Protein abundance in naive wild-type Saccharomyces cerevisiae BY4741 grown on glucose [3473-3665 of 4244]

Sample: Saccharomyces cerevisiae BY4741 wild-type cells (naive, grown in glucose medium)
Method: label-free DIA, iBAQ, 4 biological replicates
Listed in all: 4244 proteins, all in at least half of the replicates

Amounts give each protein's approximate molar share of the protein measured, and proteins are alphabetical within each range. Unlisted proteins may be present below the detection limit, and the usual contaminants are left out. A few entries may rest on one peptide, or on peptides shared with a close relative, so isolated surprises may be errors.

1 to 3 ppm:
Metallothionein expression activator (ACE2) [P21192]; Arrestin-related trafficking adapter 5 (ART5) [P53244]; Autophagy-related protein 19 (ATG19) [P35193]; Autophagy-related protein 20 (ATG20) [Q07528]; Ubiquitin-like modifier-activating enzyme ATG7 (ATG7) [P38862]; Myb-like DNA-binding protein BAS1 (BAS1) [P22035]; Protein BIG1 (BIG1) [P38813]; Chromosomal passenger complex protein BIR1 (BIR1) [P47134]; Putative pyridoxal kinase BUD16 (BUD16) [P39988]; CCR4-NOT transcriptional complex subunit CAF120 (CAF120) [P53836]; Centromere DNA-binding protein complex CBF3 subunit A (CBF2) [P32504]; Cell cycle serine/threonine-protein kinase CDC5/MSD2 (CDC5) [P32562]; Chitin synthase 2 (CHS2) [P14180]; Histone H3-like centromeric protein CSE4 (CSE4) [P36012]; Mannosyl phosphorylinositol ceramide synthase regulatory protein CSG2 (CSG2) [P35206].
Chromosome stability protein 9 (CST9) [Q06032]; Peroxisomal catalase A (CTA1) [P15202]; Chromosome transmission fidelity protein 18 (CTF18) [P49956]; Peptidyl-prolyl isomerase CWC27 (CWC27) [Q02770]; Polyprenal reductase (DFG10) [P40526]; Protein DIA1 (DIA1) [P54005]; Damage-regulated import facilitator 1 (DIF1) [O13577]; Down-regulator of invasive growth 2 (DIG2) [Q03373]; Protein DSF2 (DSF2) [P38213]; Pre-mRNA-splicing factor SLT11 (ECM2) [P38241]; Late endosome and vacuole interface protein 11 (ENV11) [P53246]; Protein adenylyltransferase SelO, mitochondrial (FMP40) [Q08968]; Galactose transporter (GAL2) [P13181]; GID complex subunit 7 (GID7) [P25569]; Protein GIS4 (GIS4) [Q04233].
1,3-beta-glucan synthase component GSC2 (GSC2) [P40989]; Glutathione transferase 3 (GTT3) [P39996]; Protein HIR2 (HIR2) [P32480]; Histone transcription regulator 3 (HIR3) [P47171]; Heme-binding protein HMX1 (HMX1) [P32339]; ERAD-associated E3 ubiquitin-protein ligase HRD1 (HRD1) [Q08109]; ATP-dependent helicase HRQ1 (HRQ1) [Q05549]; Protein IBD2 (IBD2) [P53892]; Isocitrate dehydrogenase [NADP] cytoplasmic (IDP2) [P41939]; Ino eighty subunit 1 (IES1) [P43579]; Inhibitory regulator protein IRA1 (IRA1) [P18963]; Inner kinetochore subunit MCM16 (MCM16) [Q12262]; Maintenance of mitochondrial morphology protein 1 (MMM1) [P41800]; E3 ubiquitin-protein ligase linker protein MMS1 (MMS1) [Q06211]; E3 SUMO-protein ligase MMS21 (MMS21) [P38632].
Mitochondrial metal transporter 1 (MMT1) [Q03218]; Alpha-1,3-mannosyltransferase MNT2 (MNT2) [P53059]; 2-hydroxy-palmitic acid dioxygenase MPO1 (MPO1) [P25338]; Spindle pole body assembly component MPS3 (MPS3) [P47069]; Double-strand break repair protein MRE11 (MRE11) [P32829]; ATP-dependent RNA helicase MRH4, mitochondrial (MRH4) [P53166]; Large ribosomal subunit protein uL16m (MRPL16) [P38064]; Maintenance of telomere capping protein 5 (MTC5) [Q03897]; Mitochondrial translation optimization protein 1 (MTO1) [P53070]; Deaminated glutathione amidase (NIT2) [P47016]; Inner kinetochore subunit NKP1 (NKP1) [Q12493]; Nitrogen permease regulator 2 (NPR2) [P39923]; Nuclear rim protein 1 (NUR1) [Q12066]; Oxidant-induced cell-cycle arrest protein 5 (OCA5) [P38738]; Mitochondrial 2-oxodicarboxylate carrier 2 (ODC2) [Q99297].
Inner kinetochore subunit OKP1 (OKP1) [P53298]; Protein OPY2 (OPY2) [Q06810]; Origin recognition complex subunit 6 (ORC6) [P38826]; PHO85 cyclin-6 (PCL6) [P40038]; Pore and endoplasmic reticulum protein of 33 kDa (PER33) [Q12144]; Transcriptional regulatory protein PHO23 (PHO23) [P50947]; ATP-dependent DNA helicase PIF1 (PIF1) [P07271]; Pre-mRNA leakage protein 39 (PML39) [Q03760]; Probable dolichyl-phosphate-mannose--protein mannosyltransferase 7 (PMT7) [Q06644]; Serine/threonine-protein phosphatase PP2A-like PPG1 (PPG1) [P32838]; Pheromone-regulated membrane protein 6 (PRM6) [Q04705]; Pre-mRNA-processing ATP-dependent RNA helicase PRP5 (PRP5) [P21372]; Pre-mRNA-splicing factor PRP9 (PRP9) [P19736]; RING finger protein PSH1 (PSH1) [Q12161]; Tyrosine-protein phosphatase 3 (PTP3) [P40048].
2-hydroxyacyl-CoA lyase (PXP1) [P39994]; Transcription factor IIIA (PZF1) [P39933]; DNA repair protein RAD34 (RAD34) [Q06665]; DNA repair protein RAD5 (RAD5) [P32849]; GTP-binding protein RHO4 (RHO4) [Q00246]; Zinc finger protein RME1 (RME1) [P32338]; RHO1 GDP-GTP exchange protein 2 (ROM2) [P51862]; RNA polymerase I-specific transcription initiation factor RRN9 (RRN9) [P53437]; Reticulon-like protein 2 (RTN2) [Q12443]; Protein SCD5 (SCD5) [P34758]; Histone-lysine N-methyltransferase, H3 lysine-4 specific (SET1) [P38827]; Mitotic spindle-associated protein SHE1 (SHE1) [P38200]; Regulatory protein SIR3 (SIR3) [P06701]; Superkiller protein 7 (SKI7) [Q08491]; F-box protein SKP2 (SKP2) [P42843].
SCOCO-like protein 1 (SLO1) [Q3E784]; 66 kDa U4/U6.U5 small nuclear ribonucleoprotein component (SNU66) [Q12420]; ATP-dependent DNA helicase SRS2 (SRS2) [P12954]; Dipeptidyl aminopeptidase A (STE13) [P33894]; SWR1-complex protein 7 (SWC7) [Q06707]; COMPASS component SWD3 (SWD3) [P38123]; tRNA-specific adenosine deaminase subunit TAD2 (TAD2) [P47058]; Cell morphogenesis protein PAG1 (TAO3) [P40468]; Topoisomerase I damage affected protein 11 (TDA11) [P38854]; Transcription factor tau 91 kDa subunit (TFC6) [Q06339]; Topoisomerase 1-associated factor 1 (TOF1) [P53840]; Polyamine transporter TPO5 (TPO5) [P36029]; Trafficking protein particle complex II-specific subunit 130 (TRS130) [Q03660]; Ubiquitin carboxyl-terminal hydrolase 8 (UBP8) [P50102]; Protein UIP5 (UIP5) [P36137].
Transcriptional regulatory protein UME6 (UME6) [P39001]; Uracil catabolism protein 2 (URC2) [Q04411]; Vacuolar protein sorting-associated protein 54 (VPS54) [Q12071]; Vacuolar protein sorting-associated protein 62 (VPS62) [P53285]; Vacuolar protein sorting-associated protein 71 (VPS71) [Q03433]; YAP1-binding protein 2 (YBP2) [P53169]; Uncharacterized membrane protein YBR220C (YBR220C) [P38318]; Probable aminopeptidase YDR415C (YDR415C) [Q04033]; Uncharacterized protein YGR126W (YGR126W) [P53274]; Uncharacterized protein YJL132W (YJL132W) [P47014]; Uncharacterized protein YJR012C (YJR012C) [P47087]; Uncharacterized transcriptional regulatory protein YLL054C (YLL054C) [Q12244]; Uncharacterized endoplasmic reticulum membrane protein YMR122W-A (YMR122W-A) [Q3E842]; Aspartic proteinase 3 (YPS1) [P32329]; Spore-specific protein YSW1 (YSW1) [P38280].
Probable 26S proteasome subunit YTA6 (YTA6) [P40328]; Protein ZDS2 (ZDS2) [P54786].

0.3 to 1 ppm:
Altered inheritance rate of mitochondria protein 25 (AIM25) [P47140]; Protein ASI2 (ASI2) [P53895]; Serine/threonine-protein kinase ATG1 (ATG1) [P53104]; Bromodomain-containing factor 2 (BDF2) [Q07442]; Arginine permease CAN1 (CAN1) [P04817]; Anaphase-promoting complex subunit CDC27 (CDC27) [P38042]; Endonuclease CUE2 (CUE2) [P36075]; Cullin-3 (CUL3) [P53202]; F-box protein DAS1 (DAS1) [P47005]; Serine/threonine-protein kinase DBF20 (DBF20) [P32328].
Probable phospholipid-transporting ATPase DNF3 (DNF3) [Q12674]; Anaphase-promoting complex subunit DOC1 (DOC1) [P53068]; Dynein heavy chain, cytoplasmic (DYN1) [P36022]; Protein EAR1 (EAR1) [Q03212]; ER lumen protein-retaining receptor (ERD2) [P18414]; Transcriptional regulatory protein GAT1 (GAT1) [P43574]; Nitrogen regulatory protein GLN3 (GLN3) [P18494]; NAD-dependent protein deacetylase HST1 (HST1) [P53685]; Iron-sulfur cluster assembly factor IBA57, mitochondrial (IBA57) [P47158]; Protein IFH1 (IFH1) [P39520].
Translation initiation factor IF-2, mitochondrial (IFM1) [P25038]; Vacuolar membrane-associated protein IML1 (IML1) [P47170]; Probable alcohol acetyltransferase (IMO32) [P53219]; Protein INO4 (INO4) [P13902]; Increased recombination centers protein 6 (IRC6) [P43615]; Serine/threonine-protein kinase/endoribonuclease IRE1 (IRE1) [P32361]; DnaJ-like chaperone JEM1 (JEM1) [P40358]; Probable serine/threonine-protein kinase KCC4 (KCC4) [P25389]; Serine/threonine-protein kinase KIN3 (KIN3) [P22209]; Rho-GTPase-activating protein LRG1 (LRG1) [P35688].
MAP kinase kinase MKK1/SSP32 (MKK1) [P32490]; MAP kinase kinase MKK2/SSP33 (MKK2) [P32491]; Mitochondrial RNA-splicing protein MRS1 (MRS1) [P07266]; Tyrosine-protein phosphatase MSG5 (MSG5) [P38590]; Threonine--tRNA ligase, mitochondrial (MST1) [P07236]; Non-homologous end-joining protein 1 (NEJ1) [Q06148]; Protein NNF2 (NNF2) [P53253]; Transcription factor NRM1 (NRM1) [P53718]; Non-structural maintenance of chromosome element 3 (NSE3) [Q05541]; Tyrosine-protein phosphatase-like protein OCA2 (OCA2) [P53949].
Origin recognition complex subunit 2 (ORC2) [P32833]; Origin recognition complex subunit 5 (ORC5) [P50874]; PHO85 cyclin-8 (PCL8) [Q08966]; Pyruvate decarboxylase isozyme 3 (PDC6) [P26263]; Peroxisomal ATPase PEX6 (PEX6) [P33760]; Phosphate metabolism protein 8 (PHM8) [P40025]; Serine/threonine-protein kinase PKH1 (PKH1) [Q03407]; Pre-mRNA-splicing factor ATP-dependent RNA helicase PRP22 (PRP22) [P24384]; Pre-mRNA-processing factor 39 (PRP39) [P39682]; Checkpoint protein RAD24 (RAD24) [P32641].
Regulator of V-ATPase in vacuolar membrane protein 2 (RAV2) [Q03956]; RNA exonuclease 3 (REX3) [Q12090]; Rho-GTPase-activating protein RGD3 (RGD3) [P38870]; tRNA A64-2'-O-ribosylphosphate transferase (RIT1) [P23796]; Ribosome assembly protein RSM22, mitochondrial (RSM22) [P36056]; Protein transport protein SEC20 (SEC20) [P28791]; Protein SFI1 (SFI1) [Q12369]; E3 SUMO-protein ligase SIZ1 (SIZ1) [Q04195]; 6-phosphogluconolactonase 4 (SOL4) [P53315]; Serine/threonine-protein kinase STE7 (STE7) [P06784].
Tethering factor for nuclear proteasome STS1 (STS1) [P38637]; Pre-mRNA-splicing factor SYF1 (SYF1) [Q04048]; tRNA-specific adenosine deaminase 1 (TAD1) [P53065]; Uncharacterized protein TRE1 (TRE1) [Q08919]; Protein virilizer (VIR1) [P53185]; UPF0592 protein YDL073W (YDL073W) [Q07454]; Uncharacterized protein YEL137C (YER137C) [P40083]; Uncharacterized endoplasmic reticulum membrane protein YJR015W (YJR015W) [P47090]; Uncharacterized protein YNL011C (YNL011C) [P53980]; Uncharacterized protein YPL229W (YPL229W) [Q99395].
Uncharacterized protein YPR084W (YPR084W) [Q06821].